**Proximity biotinylation by DOT1B-BirA* in procyclic Trypanosoma brucei**

DOT1B methylates histone H3 lysine 76 and takes part in silencing inactive VSG expression sites in trypanosomes. In proximity labelling (BioID), DOT1B is fused to a promiscuous biotin ligase (BirA*). Nearby proteins become biotinylated and are then recovered on streptavidin. Fusion expression was switched on with tetracycline in procyclic cells given excess biotin, and uninduced cells of the same line were the control.

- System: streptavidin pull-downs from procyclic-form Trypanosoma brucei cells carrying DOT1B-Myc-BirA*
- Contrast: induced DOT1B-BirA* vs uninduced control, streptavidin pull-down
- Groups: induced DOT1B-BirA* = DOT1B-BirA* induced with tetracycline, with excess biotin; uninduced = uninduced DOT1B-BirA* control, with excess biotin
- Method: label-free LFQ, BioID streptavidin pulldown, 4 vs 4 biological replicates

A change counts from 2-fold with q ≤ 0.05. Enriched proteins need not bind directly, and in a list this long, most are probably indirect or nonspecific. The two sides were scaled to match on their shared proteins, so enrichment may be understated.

Of 1954 proteins compared, 145 were enriched.

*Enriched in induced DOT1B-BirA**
ribonuclease H, putative (Tb427.10.5070): 360-fold, 4/4 agree; hypothetical protein, conserved (Tb427.10.7420): 220-fold, 4/4 agree; hypothetical protein, conserved (Tb427.01.1890): 200-fold, 4/4 agree; hypothetical protein, conserved (Tb427.01.4220): 160-fold, 4/4 agree; ATPase, putative (Tb427.10.7990): 76-fold, 4/4 agree; hypothetical protein, conserved (Tb427.10.12860): 55-fold, 4/4 agree; hypothetical protein, conserved (Tb427.01.1030): 51-fold, 4/4 agree; hypothetical protein, conserved (Tb427tmp.18.0016): 30-fold, 4/4 agree; minichromosome maintenance (MCM) complex subunit, putative (Tb427.02.3930): 24-fold, 4/4 agree; histone acetyltransferase, putative (Tb427tmp.01.3380): 21-fold, 4/4 agree.
RNA binding protein, putative (Tb427.03.3970): 19-fold, 4/4 agree; histone acetyltransferase, putative (Tb427.07.4560): 18-fold, 4/4 agree; replication factor C, subunit 4, putative (Tb427tmp.01.1310): 14-fold, 4/4 agree; hypothetical protein, conserved (Tb427tmp.01.5380): 14-fold, 4/4 agree; hypothetical protein, conserved (Tb427tmp.02.2610): 14-fold, 4/4 agree; replication factor C, subunit 2, putative (Tb427.06.3890): 13-fold, 4/4 agree; phosphatase-like protein, putative (Tb427.01.3200): 13-fold, 4/4 agree; hypothetical protein, conserved (Tb427tmp.211.3130): 13-fold, 4/4 agree; acetyltransferase, putative (Tb427.08.3310): 13-fold, 4/4 agree; replication factor C, subunit 3, putative (Tb427tmp.211.3310): 13-fold, 4/4 agree.
GTP-binding protein, putative (Tb427.07.580): 12-fold, 4/4 agree; hypothetical protein, conserved (Tb427.10.9020): 11-fold, 4/4 agree; soluble N-ethylmaleimide sensitive factor (NSF) attachment protein, putative (Tb427.01.3110): 11-fold, 4/4 agree; NADH-dependent fumarate reductase, putative (Tb427.05.940): 11-fold, 4/4 agree; DNA topoisomerase type IB small subunit (Tb427tmp.160.5070): 9.9-fold, 4/4 agree; histone H2B variant, putative (Tb427tmp.02.5250): 9.9-fold, 4/4 agree; exosome-associated protein 2 (Tb427tmp.01.8320): 9.7-fold, 4/4 agree; methyltransferase, putative (Tb427tmp.211.0790): 9.7-fold, 4/4 agree; hypothetical protein, conserved (Tb427.01.3270): 9.4-fold, 4/4 agree; tousled-like kinase (Tb427.04.5180): 9.2-fold, 4/4 agree.
hypothetical protein, conserved (Tb427.07.4960): 9.1-fold, 4/4 agree; hypothetical protein, conserved (Tb427.03.4880): 8.1-fold, 4/4 agree; hypothetical protein, conserved (Tb427.07.2770): 7.7-fold, 4/4 agree; exosome complex exonuclease RRP40 (Tb427tmp.160.5160): 7.6-fold, 4/4 agree; hypothetical protein, conserved (Tb427.01.1710): 7.6-fold, 4/4 agree; hypothetical protein, conserved (Tb427tmp.01.3530): 7.2-fold, 4/4 agree; SNF2 DNA repair protein, putative (Tb427.03.5440): 6.9-fold, 4/4 agree; hypothetical protein, conserved (Tb427.10.2990): 6.7-fold, 4/4 agree; exosome-associated protein 1 (Tb427.01.2580): 6.6-fold, 4/4 agree; hypothetical protein, conserved (Tb427.03.1800): 6.6-fold, 4/4 agree.
ribonucleoside-diphosphate reductase small chain (Tb427tmp.11.0006): 6.5-fold, 4/4 agree; DNA topoisomerase IB, large subunit (Tb427.04.1330): 6.5-fold, 4/4 agree; histone H2A variant (Tb427.07.6360): 6.4-fold, 4/4 agree; protein kinase, putative (Tb427tmp.01.4230): 6.1-fold, 4/4 agree; hypothetical protein, conserved (Tb427.10.11510): 6.1-fold, 4/4 agree; RNA-binding protein, putative (Tb427.08.4170): 5.9-fold, 4/4 agree; NADH-dependent fumarate reductase (Tb427.05.930): 5.9-fold, 4/4 agree; hypothetical protein, conserved (Tb427.10.15740): 5.6-fold, 4/4 agree; hypothetical protein, conserved (Tb427tmp.02.2890): 5.6-fold, 4/4 agree; exosome complex exonuclease (Tb427.06.670): 5.4-fold, 4/4 agree.
Nucleoporin (Tb427tmp.02.0270): 5.3-fold, 4/4 agree; U4/U6-specific protein PRP4 (Tb427.10.960): 5.1-fold, 4/4 agree; Myosin-like protein (Tb427tmp.160.0340): 5.1-fold, 4/4 agree; methyltransferase, putative (Tb427.07.2080): 4.9-fold, 4/4 agree; exosome complex exonuclease RRP41A (Tb427.10.7450): 4.8-fold, 4/4 agree; cell division control protein, putative (Tb427.05.2060): 4.6-fold, 4/4 agree; hypothetical protein, conserved (Tb427tmp.01.5000): 4.6-fold, 4/4 agree; hypothetical protein, conserved (Tb427tmp.211.1800): 4.4-fold, 4/4 agree; hypothetical protein, conserved (Tb427tmp.01.1830): 4.3-fold, 4/4 agree; protein phoshatase 1, putative (Tb427.04.3560): 4.2-fold, 4/4 agree.
exosome complex exonuclease (Tb427.07.4670): 4.1-fold, 4/4 agree; hypothetical protein, conserved (Tb427.10.8650): 3.8-fold, 4/4 agree; hypothetical protein, conserved (Tb427.03.4140): 3.7-fold, 4/4 agree; hypothetical protein, conserved (Tb427.10.2310): 3.7-fold, 4/4 agree; ruvB-like DNA helicase, putative (Tb427.04.1270): 3.6-fold, 4/4 agree; hypothetical protein, conserved (Tb427.02.2990): 3.6-fold, 4/4 agree; hypothetical protein, conserved (Tb427.03.760): 3.5-fold, 4/4 agree; ATP-dependent DNA helicase, putative (Tb427.04.2000): 3.5-fold, 4/4 agree; Csl4p homologue (Tb427.05.1200): 3.5-fold, 4/4 agree; hypothetical protein, conserved (Tb427.07.6980): 3.5-fold, 4/4 agree.
endo/exonuclease Mre11 (Tb427.02.4390): 3.5-fold, 4/4 agree; Small nuclear ribonucleoprotein-associated protein B (snRNP-B) (Sm protein B) (Sm-B) (SmB), putative (Tb427.02.4540): 3.4-fold, 4/4 agree; hypothetical protein, conserved (Tb427.07.4450): 3.3-fold, 4/4 agree; D-alanine aminotransferase (Tb427.01.3950): 3.2-fold, 4/4 agree; hypothetical protein, conserved (Tb427.08.1410): 3.2-fold, 4/4 agree; U3 small nuclear ribonucleoprotein (snRNP), putative (Tb427.06.2780): 3.2-fold, 4/4 agree; unspecified product (Tb427.01.2210): 3.2-fold, 4/4 agree; hypothetical protein, conserved (Tb427.03.3030): 3.2-fold, 4/4 agree; selenoprotein, putative (Tb427.04.3410): 3.2-fold, 3/3 agree; hypothetical protein, conserved (Tb427.08.1230): 3-fold, 4/4 agree.
Adenine phosphoribosyltransferase, putative (Tb427.07.1780): 3-fold, 4/4 agree; PRP19-like protein, putative (Tb427.02.5240): 2.9-fold, 4/4 agree; high mobility group protein, putative (Tb427.03.3490): 2.8-fold, 4/4 agree; deoxyuridine triphosphatase, putative (Tb427.07.5160): 2.8-fold, 4/4 agree; hypothetical protein, conserved (Tb427.03.1930): 2.7-fold, 4/4 agree; hypothetical protein, conserved (Tb427tmp.47.0029): 2.7-fold, 4/4 agree; peptidase M20/M25/M40, putative (Tb427.06.400): 2.6-fold, 4/4 agree; hypothetical protein, conserved (Tb427tmp.211.1870): 2.5-fold, 4/4 agree; nucleolar RNA-binding protein, putative (Tb427.08.730): 2.5-fold, 4/4 agree; hypothetical protein, conserved (Tb427tmp.02.4460): 2.5-fold, 4/4 agree.
hypothetical protein, conserved (Tb427.02.5810): 2.5-fold, 4/4 agree; glucose-6-phosphate isomerase, glycosomal (Tb427.01.3830): 2.5-fold, 4/4 agree; hypothetical protein, conserved (Tb427.04.2340): 2.5-fold, 4/4 agree; small nuclear ribonucleoprotein Sm-E (Tb427.06.2700): 2.4-fold, 4/4 agree; hypothetical protein, conserved (Tb427.01.4680): 2.4-fold, 4/4 agree; hypothetical protein, conserved (Tb427.10.14390): 2.4-fold, 4/4 agree; IAG-nucleoside hydrolase (Tb427.03.2960): 2.4-fold, 4/4 agree; hypothetical protein, conserved (Tb427tmp.211.4520): 2.3-fold, 4/4 agree; hypothetical protein, conserved (Tb427.03.1730): 2.3-fold, 4/4 agree; glucosamine-6-phosphate isomerase, putative (Tb427tmp.01.8520): 2.3-fold, 4/4 agree.
small nuclear ribonucleoprotein SmD1 (Tb427.07.3120): 2.3-fold, 4/4 agree; axoneme central apparatus protein (Tb427.01.2670): 2.3-fold, 4/4 agree; histone H2B, putative (Tb427.10.10590): 2.3-fold, 4/4 agree; histone H4, putative (Tb427.05.4260): 2.3-fold, 4/4 agree; hypothetical protein, conserved (Tb427.04.3150): 2.3-fold, 4/4 agree; hypothetical protein, conserved (Tb427.07.7050): 2.3-fold, 4/4 agree; protein phosphatase 1, putative (Tb427tmp.01.0450): 2.2-fold, 4/4 agree; hypothetical protein, conserved (Tb427.10.12030): 2.2-fold, 4/4 agree; hypothetical protein, conserved (Tb427tmp.01.7910): 2.2-fold, 4/4 agree; hypothetical protein, conserved (Tb427.05.1160): 2.1-fold, 4/4 agree.
RNA helicase Prp43 (Tb427.05.1150): 2.1-fold, 4/4 agree; cysteine peptidase, Clan CA, family C12, putative (Tb427tmp.02.2800): 2.1-fold, 4/4 agree; ribosomal RNA processing protein 6 (Tb427.04.1630): 2.1-fold, 4/4 agree; hypothetical protein, conserved (Tb427tmp.160.5060): 2.1-fold, 4/4 agree; hypothetical protein, conserved (Tb427.10.11210): 2-fold, 4/4 agree; ATP-dependent DEAD/H RNA helicase, putative (Tb427.01.1620): 2-fold, 4/4 agree; hypothetical protein, conserved (Tb427.03.4260): 2-fold, 4/4 agree; ecotin family (I11), putative (Tb427.05.1730): 2-fold, 4/4 agree; esterase, putative (Tb427.02.4930): 2-fold, 4/4 agree.

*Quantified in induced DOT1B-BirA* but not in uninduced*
hypothetical protein, conserved (Tb427.01.4730): 4/4 replicates; Myosin-like protein (Tb427tmp.03.0810): 4/4 replicates; hypothetical protein, conserved (Tb427.01.3400): 4/4 replicates; hypothetical protein, conserved (Tb427.01.650): 4/4 replicates; hypothetical protein, conserved (Tb427.10.11720): 4/4 replicates; hypothetical protein, conserved (Tb427.08.5320): 4/4 replicates; hypothetical protein, conserved (Tb427.10.3970): 4/4 replicates; TFIID-like protein, putative (Tb427.10.15950): 4/4 replicates; hypothetical protein, conserved (Tb427tmp.211.4300): 4/4 replicates; hypothetical protein, conserved (Tb427.10.8100): 4/4 replicates; small nuclear RNA-activating protein (Tb427.05.3910): 4/4 replicates; hypothetical protein, conserved (Tb427tmp.02.3150): 4/4 replicates; U6 snRNA-associated sm-like protein Lsm2 (Tb427.08.5180): 4/4 replicates; hypothetical protein, conserved (Tb427tmp.02.0920): 4/4 replicates; RNA-binding protein, putative (Tb427.05.3750): 4/4 replicates; hypothetical protein, conserved (Tb427.06.1240): 4/4 replicates; hypothetical protein, conserved (Tb427.01.4250): 4/4 replicates; hypothetical protein, conserved (Tb427.07.660): 4/4 replicates.
hypothetical protein, conserved (Tb427tmp.01.2070): 4/4 replicates; unspecified product (Tb427.01.3450): 4/4 replicates; selenophosphate synthetase, putative (Tb427.10.9410): 4/4 replicates; hypothetical protein, conserved (Tb427.01.4410): 4/4 replicates; hypothetical protein, conserved (Tb427.10.6600): 4/4 replicates; hypothetical protein, conserved (Tb427.04.2360): 4/4 replicates; hypothetical protein, conserved (Tb427.07.5850): 4/4 replicates; small nuclear RNA-activating protein (Tb427.10.7070): 4/4 replicates.

The ribonuclease H2 subunits A and B (the latter annotated as a conserved hypothetical protein, Tb427.01.4220) are among the most strongly labelled proteins. Replication factor C subunits 2, 3 and 4, an MCM subunit, both topoisomerase IB subunits and histone acetyltransferases give the list a strong chromatin and DNA replication character. Proximity labelling reports neighbours within a short radius, not only direct binding partners.